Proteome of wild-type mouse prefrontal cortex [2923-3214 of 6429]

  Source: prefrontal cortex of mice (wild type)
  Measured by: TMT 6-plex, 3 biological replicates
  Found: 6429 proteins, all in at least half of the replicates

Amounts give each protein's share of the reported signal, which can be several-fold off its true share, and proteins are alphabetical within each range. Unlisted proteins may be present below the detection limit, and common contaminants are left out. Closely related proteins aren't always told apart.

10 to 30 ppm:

| Gene | Protein name |
| --- | --- |
| Aarsd1 | Alanyl-tRNA editing protein Aarsd1 |
| Abca2 | ATP-binding cassette sub-family A member 2 |
| Abcf3 | ATP-binding cassette sub-family F member 3 |
| Acads | Short-chain specific acyl-CoA dehydrogenase, mitochondrial |
| Acsl5 | Long-chain-fatty-acid--CoA ligase 5 |
| Acss1 | Acetyl-coenzyme A synthetase 2-like, mitochondrial |
| Actl6b | Actin-like protein 6B |
| Adgrl2 | Adhesion G protein-coupled receptor L2 |
| Adissp | Adipose-secreted signaling protein |
| Ado | 2-aminoethanethiol dioxygenase |
| Adprs | ADP-ribosylhydrolase ARH3 |
| Agpat4 | 1-acyl-sn-glycerol-3-phosphate acyltransferase delta |
| Akt2 | RAC-beta serine/threonine-protein kinase |
| Als2 | Alsin |
| Ankrd13d | Ankyrin repeat domain-containing protein 13D |
| Ankrd17 | Ankyrin repeat domain-containing protein 17 |
| Anp32b | Acidic leucine-rich nuclear phosphoprotein 32 family member B |
| Anpep | Aminopeptidase N |
| Ap3m1 | AP-3 complex subunit mu-1 |
| Apoa4 | Apolipoprotein A-IV |
| Apool | MICOS complex subunit Mic27 |
| Araf | Serine/threonine-protein kinase A-Raf |
| Arid1a | AT-rich interactive domain-containing protein 1A |
| Arl15 | ADP-ribosylation factor-like protein 15 |
| Arl6 | ADP-ribosylation factor-like protein 6 |
| Arpc1b | Actin-related protein 2/3 complex subunit 1B |
| Arpin | Arpin |
| Atg5 | Autophagy protein 5 |
| Atg9a | Autophagy-related protein 9A |
| Bcl2l1 | Bcl-2-like protein 1 |
| Becn1 | Beclin-1 |
| Bmpr2 | Bone morphogenetic protein receptor type-2 |
| Bsdc1 | BSD domain-containing protein 1 |
| Bub3 | Mitotic checkpoint protein BUB3 |
| C2cd4c | C2 calcium-dependent domain-containing protein 4C |
| Cad | Multifunctional protein CAD |
| Capza1 | F-actin-capping protein subunit alpha-1 |
| Cav1 | Caveolin-1 |
| Cbs | Cystathionine beta-synthase |
| Ccdc51 | Mitochondrial potassium channel |
| Cdk5r2 | Cyclin-dependent kinase 5 activator 2 |
| Cdk5rap3 | CDK5 regulatory subunit-associated protein 3 |
| Cert1 | Ceramide transfer protein |
| Cfdp1 | Craniofacial development protein 1 |
| Chchd2 | Coiled-coil-helix-coiled-coil-helix domain-containing protein 2 |
| Chd2 | Chromodomain-helicase-DNA-binding protein 2 |
| Chkb | Choline/ethanolamine kinase |
| Chmp3 | Charged multivesicular body protein 3 |
| Chmp6 | Charged multivesicular body protein 6 |
| Cirbp | Cold-inducible RNA-binding protein |
| Clic1 | Chloride intracellular channel protein 1 |
| Clip3 | CAP-Gly domain-containing linker protein 3 |
| Clmn | Calmin |
| Clpx | ATP-dependent clpX-like chaperone, mitochondrial |
| Cmbl | Carboxymethylenebutenolidase homolog |
| Cnot9 | CCR4-NOT transcription complex subunit 9 |
| Commd3 | COMM domain-containing protein 3 |
| Cope | Coatomer subunit epsilon |
| Copz1 | Coatomer subunit zeta-1 |
| Cpeb2 | Cytoplasmic polyadenylation element-binding protein 2 |
| Cpeb3 | Cytoplasmic polyadenylation element-binding protein 3 |
| Cpne9 | Copine-9 |
| Cpsf6 | Cleavage and polyadenylation specificity factor subunit 6 |
| Cpsf7 | Cleavage and polyadenylation specificity factor subunit 7 |
| Cr1l | Complement component receptor 1-like protein |
| Crot | Peroxisomal carnitine O-octanoyltransferase |
| Cryzl1 | Quinone oxidoreductase-like protein 1 |
| Ddah2 | Putative hydrolase DDAH2 |
| Ddc | Aromatic-L-amino-acid decarboxylase |
| Ddhd1 | Phospholipase DDHD1 |
| Dgkd | Diacylglycerol kinase delta |
| Dhodh | Dihydroorotate dehydrogenase (quinone), mitochondrial |
| Dhrs4 | Dehydrogenase/reductase SDR family member 4 |
| Dhx29 | ATP-dependent RNA helicase DHX29 |
| Dnajc19 | Mitochondrial import inner membrane translocase subunit TIM14 |
| Dnajc3 | DnaJ homolog subfamily C member 3 |
| Dnajc8 | DnaJ homolog subfamily C member 8 |
| Dpp8 | Dipeptidyl peptidase 8 |
| Dyrk1a | Dual specificity tyrosine-phosphorylation-regulated kinase 1A |
| Dzank1 | Double zinc ribbon and ankyrin repeat-containing protein 1 |
| Ecsit | Evolutionarily conserved signaling intermediate in Toll pathway, mitochondrial |
| Edc3 | Enhancer of mRNA-decapping protein 3 |
| Eef1e1 | Eukaryotic translation elongation factor 1 epsilon-1 |
| Efnb1 | Ephrin-B1 |
| Efnb2 | Ephrin-B2 |
| Elfn1 | Protein ELFN1 |
| Elmod1 | ELMO domain-containing protein 1 |
| Elp3 | Elongator complex protein 3 |
| Elp4 | Elongator complex protein 4 |
| Emc3 | ER membrane protein complex subunit 3 |
| Entpd1 | Ectonucleoside triphosphate diphosphohydrolase 1 |
| Eny2 | Transcription and mRNA export factor ENY2 |
| Epb41 | Protein 4.1 |
| Ephb2 | Ephrin type-B receptor 2 |
| Ero1a | ERO1-like protein alpha |
| Exoc6 | Exocyst complex component 6 |
| Fah | Fumarylacetoacetase |
| Faim2 | Protein lifeguard 2 |
| Fam171a1 | Family with sequence similarity 171, member A1 |
| Fam177a1 | Protein FAM177A1 |
| Fbll1 | RNA 2'-O-methyltransferase FBLL1 |
| Fcsk | L-fucose kinase |
| Fignl2 | Fidgetin-like protein 2 |
| Flad1 | FAD synthase |
| Flrt2 | Leucine-rich repeat transmembrane protein FLRT2 |
| Fn1 | Fibronectin |
| Fnta | Protein farnesyltransferase/geranylgeranyltransferase type-1 subunit alpha |
| Fxyd6 | FXYD domain-containing ion transport regulator 6 |
| G3bp1 | Ras GTPase-activating protein-binding protein 1 |
| Gba2 | Non-lysosomal glucosylceramidase |
| Gcat | 2-amino-3-ketobutyrate coenzyme A ligase, mitochondrial |
| Gcdh | Glutaryl-CoA dehydrogenase, mitochondrial |
| Gid8 | Glucose-induced degradation protein 8 homolog |
| Glrx5 | Glutaredoxin-related protein 5, mitochondrial |
| Gmppa | Mannose-1-phosphate guanylyltransferase regulatory subunit alpha |
| Gnb4 | Guanine nucleotide-binding protein subunit beta-4 |
| Gng7 | Guanine nucleotide-binding protein G(I)/G(S)/G(O) subunit gamma-7 |
| Gpc4 | Glypican-4 |
| Gprin3 | G protein-regulated inducer of neurite outgrowth 3 |
| Grik3 | Glutamate receptor ionotropic, kainate 3 |
| H1-1 | Histone H1.1 |
| Hacd2 | Very-long-chain (3R)-3-hydroxyacyl-CoA dehydratase 2 |
| Hbs1l | HBS1-like protein |
| Hexa | Beta-hexosaminidase subunit alpha |
| Hsdl2 | Hydroxysteroid dehydrogenase-like protein 2 |
| Hspbp1 | Hsp70-binding protein 1 |
| Htatsf1 | 17S U2 SnRNP complex component HTATSF1 |
| Ift22 | Intraflagellar transport protein 22 homolog |
| Iglon5 | IgLON family member 5 |
| Igsf9b | Protein turtle homolog B |
| Ik | Protein Red |
| Islr2 | Immunoglobulin superfamily containing leucine-rich repeat protein 2 |
| Itm2b | Integral membrane protein 2B |
| Jakmip1 | Janus kinase and microtubule-interacting protein 1 |
| Kazn | Kazrin |
| Kcnb1 | Potassium voltage-gated channel subfamily B member 1 |
| Kcnd2 | A-type voltage-gated potassium channel KCND2 |
| Kdsr | 3-ketodihydrosphingosine reductase |
| Kidins220 | Kinase D-interacting substrate of 220 kDa |
| Kif21b | Kinesin-like protein KIF21B |
| Lars2 | Probable leucine--tRNA ligase, mitochondrial |
| Letmd1 | LETM1 domain-containing protein 1 |
| Lgi3 | Leucine-rich repeat LGI family member 3 |
| Llgl1 | Lethal(2) giant larvae protein homolog 1 |
| Lnpep | Leucyl-cystinyl aminopeptidase |
| Lrrc4c | Leucine-rich repeat-containing protein 4C |
| Lrrc8a | Volume-regulated anion channel subunit LRRC8A |
| Lsm12 | Protein LSM12 |
| Lsm6 | U6 snRNA-associated Sm-like protein LSm6 |
| Lsm7 | U6 snRNA-associated Sm-like protein LSm7 |
| Macrod2 | ADP-ribose glycohydrolase MACROD2 |
| Matk | Megakaryocyte-associated tyrosine-protein kinase |
| Metap1 | Methionine aminopeptidase 1 |
| Mettl26 | Methyltransferase-like 26 |
| Micos13 | MICOS complex subunit MIC13 |
| Mios | GATOR2 complex protein MIOS |
| Mlst8 | Target of rapamycin complex subunit LST8 |
| Mobp | Myelin-associated oligodendrocyte basic protein |
| Mrpl1 | Large ribosomal subunit protein uL1m |
| Mrpl16 | Large ribosomal subunit protein uL16m |
| Mrpl47 | Large ribosomal subunit protein uL29m |
| Mrps23 | Small ribosomal subunit protein mS23 |
| Mrps30 | Large ribosomal subunit protein mL65 |
| Mrps34 | Small ribosomal subunit protein mS34 |
| Mrps35 | Small ribosomal subunit protein mS35 |
| Msi2 | RNA-binding protein Musashi homolog 2 |
| Mt3 | Metallothionein-3 |
| Mtfp1 | Mitochondrial fission process protein 1 |
| Mtnd4 | NADH-ubiquinone oxidoreductase chain 4 |
| Mtnd5 | NADH-ubiquinone oxidoreductase chain 5 |
| Mtus2 | Microtubule-associated tumor suppressor candidate 2 homolog |
| Myl6b | Myosin light chain 6B |
| Naa10 | N-alpha-acetyltransferase 10 |
| Naa50 | N-alpha-acetyltransferase 50 |
| Ndufaf3 | NADH dehydrogenase [ubiquinone] 1 alpha subcomplex assembly factor 3 |
| Ndufaf4 | NADH dehydrogenase [ubiquinone] 1 alpha subcomplex assembly factor 4 |
| Nlrx1 | NLR family member X1 |
| Nol3 | Nucleolar protein 3 |
| Nptx2 | Neuronal pentraxin-2 |
| Nt5m | 5'(3')-deoxyribonucleotidase, mitochondrial |
| Ntng1 | Netrin-G1 |
| Nucb2 | Nucleobindin-2 |
| Nudt5 | ADP-sugar pyrophosphatase |
| Nudt9 | ADP-ribose pyrophosphatase, mitochondrial |
| Nufip2 | FMR1-interacting protein NUFIP2 |
| Nup205 | Nucleoporin 205 |
| Odr4 | Protein odr-4 homolog |
| Osbp2 | Oxysterol-binding protein 2 |
| Osbpl10 | Oxysterol-binding protein-related protein 10 |
| Oscp1 | Protein OSCP1 |
| Ostf1 | Osteoclast-stimulating factor 1 |
| Otud7a | OTU domain-containing protein 7A |
| Oxsr1 | Serine/threonine-protein kinase OSR1 |
| Parva | Alpha-parvin |
| Pbdc1 | Protein PBDC1 |
| Pcbp3 | Poly(rC)-binding protein 3 |
| Pcdh17 | Protocadherin 17 |
| Pdcd10 | Programmed cell death protein 10 |
| Pex6 | Peroxisomal ATPase PEX6 |
| Phka1 | Phosphorylase b kinase regulatory subunit alpha, skeletal muscle isoform |
| Pigt | GPI-anchor transamidase component PIGT |
| Pikfyve | 1-phosphatidylinositol 3-phosphate 5-kinase |
| Pitpnm3 | Membrane-associated phosphatidylinositol transfer protein 3 |
| Plbd2 | Putative phospholipase B-like 2 |
| Pnpo | Pyridoxine-5'-phosphate oxidase |
| Pon2 | Serum paraoxonase/arylesterase 2 |
| Ppp1r12c | Protein phosphatase 1 regulatory subunit 12C |
| Ppp1r1b | Protein phosphatase 1 regulatory subunit 1B |
| Ppp2r2d | Serine/threonine-protein phosphatase 2A 55 kDa regulatory subunit B delta isoform |
| Prkaa1 | 5'-AMP-activated protein kinase catalytic subunit alpha-1 |
| Psmf1 | Proteasome inhibitor PI31 subunit |
| Ptbp1 | Polypyrimidine tract-binding protein 1 |
| Pten | Phosphatidylinositol 3,4,5-trisphosphate 3-phosphatase and dual-specificity protein phosphatase PTEN |
| Ptp4a2 | Protein tyrosine phosphatase type IVA 2 |
| Ptrh2 | Peptidyl-tRNA hydrolase 2, mitochondrial |
| Qrsl1 | Glutamyl-tRNA(Gln) amidotransferase subunit A, mitochondrial |
| Rab15 | Ras-related protein Rab-15 |
| Ranbp6 | Ran-binding protein 6 |
| Rbm17 | Splicing factor 45 |
| Rbm26 | RNA-binding protein 26 |
| Rbp1 | Retinol-binding protein 1 |
| Rcc2 | Protein RCC2 |
| Ric8a | Chaperone Ric-8A |
| Rilpl1 | RILP-like protein 1 |
| Rims2 | Regulating synaptic membrane exocytosis protein 2 |
| Rnps1 | RNA-binding protein with serine-rich domain 1 |
| Rpl37a | Large ribosomal subunit protein eL43 |
| Rps6kb1 | Ribosomal protein S6 kinase beta-1 |
| Rps6kc1 | Ribosomal protein S6 kinase delta-1 |
| S100b | Protein S100-B |
| Sar1b | Small COPII coat GTPase SAR1B |
| Sart1 | U4/U6.U5 tri-snRNP-associated protein 1 |
| Scn4b | Sodium channel regulatory subunit beta-4 |
| Sco1 | Protein SCO1 homolog, mitochondrial |
| Sdr39u1 | Epimerase family protein SDR39U1 |
| Sec62 | Translocation protein SEC62 |
| Sema4a | Semaphorin-4A |
| Serpine2 | Glia-derived nexin |
| Sgsm1 | Small G protein signaling modulator 1 |
| Sh3bgrl3 | SH3 domain-binding glutamic acid-rich-like protein 3 |
| Slc25a10 | Mitochondrial dicarboxylate carrier |
| Slc44a2 | Choline transporter-like protein 2 |
| Slc9a6 | Sodium/hydrogen exchanger 6 |
| Smad4 | Mothers against decapentaplegic homolog 4 |
| Smtn | Smoothelin |
| Smyd5 | Protein-lysine N-trimethyltransferase SMYD5 |
| Snrpb2 | U2 small nuclear ribonucleoprotein B'' |
| Snrpg | Small nuclear ribonucleoprotein G |
| Spata2l | Spermatogenesis-associated protein 2-like protein |
| Spcs1 | Signal peptidase complex subunit 1 |
| Spock2 | Testican-2 |
| Srp72 | Signal recognition particle subunit SRP72 |
| Stim2 | Stromal interaction molecule 2 |
| Stk11 | Serine/threonine-protein kinase STK11 |
| Stmn3 | Stathmin-3 |
| Stum | Protein stum homolog |
| Stx8 | Syntaxin-8 |
| Stxbp3 | Syntaxin-binding protein 3 |
| Sub1 | Activated RNA polymerase II transcriptional coactivator p15 |
| Supt5h | Transcription elongation factor SPT5 |
| Svop | Synaptic vesicle 2-related protein |
| Tapt1 | Transmembrane anterior posterior transformation protein 1 |
| Tbc1d13 | TBC1 domain family member 13 |
| Tbc1d5 | TBC1 domain family member 5 |
| Tbr1 | T-box brain protein 1 |
| Timm50 | Mitochondrial import inner membrane translocase subunit TIM50 |
| Tm9sf2 | Transmembrane 9 superfamily member 2 |
| Tm9sf3 | Transmembrane 9 superfamily member 3 |
| Tnrc6b | Trinucleotide repeat-containing gene 6B protein |
| Tns1 | Tensin-1 |
| Trappc4 | Trafficking protein particle complex subunit 4 |
| Trip10 | Cdc42-interacting protein 4 |
| Tsr2 | Pre-rRNA-processing protein TSR2 homolog |
| Ube2v2 | Ubiquitin-conjugating enzyme E2 variant 2 |
| Ubqln4 | Ubiquilin-4 |
| Ubr1 | E3 ubiquitin-protein ligase UBR1 |
| Ubxn1 | UBX domain-containing protein 1 |
| Ufl1 | E3 UFM1-protein ligase 1 |
| Umps | Uridine 5'-monophosphate synthase |
| Upf2 | Regulator of nonsense transcripts 2 |
| Usp19 | Ubiquitin carboxyl-terminal hydrolase 19 |
| Usp4 | Ubiquitin carboxyl-terminal hydrolase 4 |
| Usp8 | Ubiquitin carboxyl-terminal hydrolase 8 |
| Vps28 | Vacuolar protein sorting-associated protein 28 homolog |
| Vps4b | Vacuolar protein sorting-associated protein 4B |
| Wars2 | Tryptophan--tRNA ligase, mitochondrial |
| Wbp11 | WW domain-binding protein 11 |
| Wdr45b | WD repeat domain phosphoinositide-interacting protein 3 |
| Wdr54 | WD repeat-containing protein 54 |
| Wdr82 | WD repeat-containing protein 82 |
| Yme1l1 | ATP-dependent zinc metalloprotease YME1L1 |
| Znf326 | DBIRD complex subunit ZNF326 |